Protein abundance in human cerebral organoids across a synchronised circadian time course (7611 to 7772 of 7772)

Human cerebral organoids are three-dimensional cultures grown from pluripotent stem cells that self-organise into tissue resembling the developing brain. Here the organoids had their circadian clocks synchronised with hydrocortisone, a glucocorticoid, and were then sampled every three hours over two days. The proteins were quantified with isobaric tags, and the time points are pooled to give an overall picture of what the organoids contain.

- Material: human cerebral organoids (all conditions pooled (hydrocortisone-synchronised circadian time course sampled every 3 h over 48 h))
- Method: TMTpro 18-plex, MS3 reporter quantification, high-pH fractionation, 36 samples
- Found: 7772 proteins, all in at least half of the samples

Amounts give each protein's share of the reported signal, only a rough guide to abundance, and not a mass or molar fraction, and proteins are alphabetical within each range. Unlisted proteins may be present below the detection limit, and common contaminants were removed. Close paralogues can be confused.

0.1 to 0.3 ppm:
{"gene": "ABCD2", "description": "ATP-binding cassette sub-family D member 2"}
{"gene": "ADAMTS7", "description": "A disintegrin and metalloproteinase with thrombospondin motifs 7"}
{"gene": "ADAMTSL4", "description": "ADAMTS-like protein 4"}
{"gene": "ADCY5", "description": "Adenylate cyclase type 5"}
{"gene": "AIF1L", "description": "Allograft inflammatory factor 1-like"}
{"gene": "ALPL", "description": "Alkaline phosphatase, tissue-nonspecific isozyme"}
{"gene": "ANKRD27", "description": "Ankyrin repeat domain-containing protein 27"}
{"gene": "ANLN", "description": "Anillin"}
{"gene": "AP4B1", "description": "AP-4 complex subunit beta-1"}
{"gene": "ASXL2", "description": "Putative Polycomb group protein ASXL2"}
{"gene": "ATG2A", "description": "Autophagy-related protein 2 homolog A"}
{"gene": "ATG4C", "description": "Cysteine protease ATG4C"}
{"gene": "AXIN1", "description": "Axin-1"}
{"gene": "B4GALNT4", "description": "N-acetyl-beta-glucosaminyl-glycoprotein 4-beta-N-acetylgalactosaminyltransferase 1"}
{"gene": "BAIAP2L1", "description": "BAR/IMD domain-containing adapter protein 2-like 1"}
{"gene": "BAZ1A", "description": "Bromodomain adjacent to zinc finger domain protein 1A"}
{"gene": "BMP3", "description": "Bone morphogenetic protein 3"}
{"gene": "C10orf105", "description": "Uncharacterized protein C10orf105"}
{"gene": "C1orf159", "description": "Uncharacterized protein C1orf159"}
{"gene": "CBFA2T2", "description": "Protein CBFA2T2"}
{"gene": "CDC26", "description": "Anaphase-promoting complex subunit CDC26"}
{"gene": "CDCA3", "description": "Cell division cycle-associated protein 3"}
{"gene": "CROCC2", "description": "Ciliary rootlet coiled-coil protein 2"}
{"gene": "CTNNA3", "description": "Catenin alpha-3"}
{"gene": "CTU2", "description": "Cytoplasmic tRNA 2-thiolation protein 2"}
{"gene": "DDIT4", "description": "DNA damage-inducible transcript 4 protein"}
{"gene": "DLGAP3", "description": "Disks large-associated protein 3"}
{"gene": "DMAC1", "description": "Distal membrane-arm assembly complex protein 1"}
{"gene": "DSCAML1", "description": "Cell adhesion molecule DSCAML1"}
{"gene": "EAF1", "description": "ELL-associated factor 1"}
{"gene": "EEF1AKMT4-ECE2/ECE2", "description": "EEF1AKMT4-ECE2 readthrough transcript protein"}
{"gene": "ERCC6", "description": "DNA excision repair protein ERCC-6"}
{"gene": "FAM117A", "description": "Protein FAM117A"}
{"gene": "FAM131B", "description": "Protein FAM131B"}
{"gene": "FBXO30", "description": "F-box only protein 30"}
{"gene": "FOXJ2", "description": "Forkhead box protein J2"}
{"gene": "FOXO3", "description": "Forkhead box protein O3"}
{"gene": "FOXO6", "description": "Forkhead box protein O6"}
{"gene": "GAL3ST3", "description": "Galactose-3-O-sulfotransferase 3"}
{"gene": "GLB1L", "description": "Beta-galactosidase-1-like protein"}
{"gene": "GRM1", "description": "Metabotropic glutamate receptor 1"}
{"gene": "ICA1", "description": "Islet cell autoantigen 1"}
{"gene": "ICE1", "description": "Little elongation complex subunit 1"}
{"gene": "IQSEC2", "description": "IQ motif and SEC7 domain-containing protein 2"}
{"gene": "ITSN2", "description": "Intersectin-2"}
{"gene": "JUN", "description": "Transcription factor Jun"}
{"gene": "KCNJ4", "description": "Inward rectifier potassium channel 4"}
{"gene": "KCNQ2", "description": "Potassium voltage-gated channel subfamily KQT member 2"}
{"gene": "KCTD1", "description": "BTB/POZ domain-containing protein KCTD1"}
{"gene": "KLF13", "description": "Krueppel-like factor 13"}
{"gene": "KMT5C", "description": "Histone-lysine N-methyltransferase KMT5C"}
{"gene": "LDLRAP1", "description": "Low density lipoprotein receptor adapter protein 1"}
{"gene": "LEPROT", "description": "Leptin receptor gene-related protein"}
{"gene": "LZTS2", "description": "Leucine zipper putative tumor suppressor 2"}
{"gene": "MAP3K1", "description": "Mitogen-activated protein kinase kinase kinase 1"}
{"gene": "MATCAP1", "description": "Microtubule-associated tyrosine carboxypeptidase 1"}
{"gene": "MCRIP2", "description": "MAPK regulated corepressor interacting protein 2"}
{"gene": "MDM1", "description": "Nuclear protein MDM1"}
{"gene": "MEF2C", "description": "Myocyte-specific enhancer factor 2C"}
{"gene": "MIER3", "description": "Mesoderm induction early response protein 3"}
{"gene": "MKS1", "description": "Tectonic-like complex member MKS1"}
{"gene": "MON1A", "description": "Vacuolar fusion protein MON1 homolog A"}
{"gene": "MRPL34", "description": "Large ribosomal subunit protein bL34m"}
{"gene": "MTMR14", "description": "Phosphatidylinositol-3,5-bisphosphate 3-phosphatase MTMR14"}
{"gene": "NR2F6", "description": "Nuclear receptor subfamily 2 group F member 6"}
{"gene": "NR4A3", "description": "Nuclear receptor subfamily 4 group A member 3"}
{"gene": "OFD1", "description": "Centriole and centriolar satellite protein OFD1"}
{"gene": "PARD6A", "description": "Partitioning defective 6 homolog alpha"}
{"gene": "PEX5L", "description": "PEX5-related protein"}
{"gene": "PHLDB3", "description": "Pleckstrin homology-like domain family B member 3"}
{"gene": "PIGW", "description": "Glucosaminyl-phosphatidylinositol-acyltransferase PIGW"}
{"gene": "PLCD3", "description": "1-phosphatidylinositol 4,5-bisphosphate phosphodiesterase delta-3"}
{"gene": "PLEKHA4", "description": "Pleckstrin homology domain-containing family A member 4"}
{"gene": "POLA2", "description": "DNA polymerase alpha subunit B"}
{"gene": "PPIP5K1", "description": "Inositol hexakisphosphate and diphosphoinositol-pentakisphosphate kinase 1"}
{"gene": "PPP1R14C", "description": "Protein phosphatase 1 regulatory subunit 14C"}
{"gene": "PRICKLE2", "description": "Prickle-like protein 2"}
{"gene": "PRKCQ", "description": "Protein kinase C theta type"}
{"gene": "PROSER2", "description": "Proline and serine-rich protein 2"}
{"gene": "PTPN18", "description": "Tyrosine-protein phosphatase non-receptor type 18"}
{"gene": "RAB34", "description": "Ras-related protein Rab-34"}
{"gene": "RASGRF2", "description": "Ras-specific guanine nucleotide-releasing factor 2"}
{"gene": "RASGRP2", "description": "RAS guanyl-releasing protein 2"}
{"gene": "RBMS3", "description": "RNA-binding motif, single-stranded-interacting protein 3"}
{"gene": "RIOK1", "description": "Serine/threonine-protein kinase RIO1"}
{"gene": "RSAD1", "description": "Radical S-adenosyl methionine domain-containing protein 1, mitochondrial"}
{"gene": "SEMA4A", "description": "Semaphorin-4A"}
{"gene": "SEMA6B", "description": "Semaphorin-6B"}
{"gene": "SEMA7A", "description": "Semaphorin-7A"}
{"gene": "SENP7", "description": "Sentrin-specific protease 7"}
{"gene": "SH3BP5", "description": "SH3 domain-binding protein 5"}
{"gene": "SMURF1/SMURF2", "description": "E3 ubiquitin-protein ligase SMURF1"}
{"gene": "SNPH", "description": "Syntaphilin"}
{"gene": "SOX12", "description": "Transcription factor SOX-12"}
{"gene": "SPNS2", "description": "Sphingosine-1-phosphate transporter SPNS2"}
{"gene": "STOX2", "description": "Storkhead-box protein 2"}
{"gene": "SURF2", "description": "Surfeit locus protein 2"}
{"gene": "TANK", "description": "TRAF family member-associated NF-kappa-B activator"}
{"gene": "TBC1D16", "description": "TBC1 domain family member 16"}
{"gene": "TBC1D9", "description": "TBC1 domain family member 9"}
{"gene": "TCF3", "description": "Transcription factor E2-alpha"}
{"gene": "TIMP1", "description": "Metalloproteinase inhibitor 1"}
{"gene": "TMEM127", "description": "Transmembrane protein 127"}
{"gene": "TMEM256", "description": "Transmembrane protein 256"}
{"gene": "TMEM74", "description": "Transmembrane protein 74"}
{"gene": "TMEM74B", "description": "Transmembrane protein 74B"}
{"gene": "TRIM11", "description": "E3 ubiquitin-protein ligase TRIM11"}
{"gene": "TRIM41", "description": "E3 ubiquitin-protein ligase TRIM41"}
{"gene": "UBN2", "description": "Ubinuclein-2"}
{"gene": "UBXN10", "description": "UBX domain-containing protein 10"}
{"gene": "ULK1", "description": "Serine/threonine-protein kinase ULK1"}
{"gene": "UNC5A", "description": "Netrin receptor UNC5A"}
{"gene": "USP35", "description": "Ubiquitin carboxyl-terminal hydrolase 35"}
{"gene": "WWC1", "description": "Protein KIBRA"}
{"gene": "WWC3", "description": "Protein WWC3"}
{"gene": "WWP1", "description": "NEDD4-like E3 ubiquitin-protein ligase WWP1"}
{"gene": "ZBTB34", "description": "Zinc finger and BTB domain-containing protein 34"}
{"gene": "ZFAND1", "description": "AN1-type zinc finger protein 1"}
{"gene": "ZFYVE27", "description": "Protrudin"}
{"gene": "ZNF646", "description": "Zinc finger protein 646"}
{"gene": "ZNF696", "description": "Zinc finger protein 696"}
{"gene": "ZNF724", "description": "Zinc finger protein 724"}
{"gene": "ZZZ3", "description": "ZZ-type zinc finger-containing protein 3"}

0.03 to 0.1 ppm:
{"gene": "ABLIM3", "protein": "Actin-binding LIM protein 3"}
{"gene": "ADM", "protein": "Pro-adrenomedullin"}
{"gene": "AFF1", "protein": "AF4/FMR2 family member 1"}
{"gene": "ANKRD11", "protein": "Ankyrin repeat domain-containing protein 11"}
{"gene": "CACNG2", "protein": "Voltage-dependent calcium channel gamma-2 subunit"}
{"gene": "CCSER1", "protein": "Serine-rich coiled-coil domain-containing protein 1"}
{"gene": "CEP164", "protein": "Centrosomal protein of 164 kDa"}
{"gene": "CREBZF", "protein": "CREB/ATF bZIP transcription factor"}
{"gene": "DCAF15", "protein": "DDB1- and CUL4-associated factor 15"}
{"gene": "DHX34", "protein": "Probable ATP-dependent RNA helicase DHX34"}
{"gene": "DIXDC1", "protein": "Dixin"}
{"gene": "FBXO31", "protein": "F-box only protein 31"}
{"gene": "FHDC1", "protein": "FH2 domain-containing protein 1"}
{"gene": "GLI2", "protein": "Zinc finger protein GLI2"}
{"gene": "HCN4", "protein": "Potassium/sodium hyperpolarization-activated cyclic nucleotide-gated channel 4"}
{"gene": "HMGN3", "protein": "High mobility group nucleosome-binding domain-containing protein 3"}
{"gene": "KIF26A", "protein": "Kinesin-like protein KIF26A"}
{"gene": "LIN37", "protein": "Protein lin-37 homolog"}
{"gene": "MAPK12", "protein": "Mitogen-activated protein kinase 12"}
{"gene": "NCKAP5L", "protein": "Nck-associated protein 5-like"}
{"gene": "NDUFAF8", "protein": "NADH dehydrogenase [ubiquinone] 1 alpha subcomplex assembly factor 8"}
{"gene": "NTHL1", "protein": "Endonuclease III-like protein 1"}
{"gene": "RAD18", "protein": "E3 ubiquitin-protein ligase RAD18"}
{"gene": "RECQL5", "protein": "ATP-dependent DNA helicase Q5"}
{"gene": "RELL2", "protein": "RELT-like protein 2"}
{"gene": "RIN1", "protein": "Ras and Rab interactor 1"}
{"gene": "RLIM", "protein": "E3 ubiquitin-protein ligase RLIM"}
{"gene": "RNASEL", "protein": "2-5A-dependent ribonuclease"}
{"gene": "SH3RF3", "protein": "E3 ubiquitin-protein ligase SH3RF3"}
{"gene": "SHANK3", "protein": "SH3 and multiple ankyrin repeat domains protein 3"}
{"gene": "SMO", "protein": "Protein smoothened"}
{"gene": "TDRP", "protein": "Testis development-related protein"}
{"gene": "UNC5B", "protein": "Netrin receptor UNC5B"}
{"gene": "UPP1", "protein": "Uridine phosphorylase 1"}
{"gene": "WRAP53", "protein": "Telomerase Cajal body protein 1"}
{"gene": "YJU2B", "protein": "Probable splicing factor YJU2B"}
{"gene": "ZC3H10", "protein": "Zinc finger CCCH domain-containing protein 10"}
{"gene": "ZNF282/ZNF398", "protein": "Zinc finger protein 282"}
{"gene": "ZNF804B", "protein": "Zinc finger protein 804B"}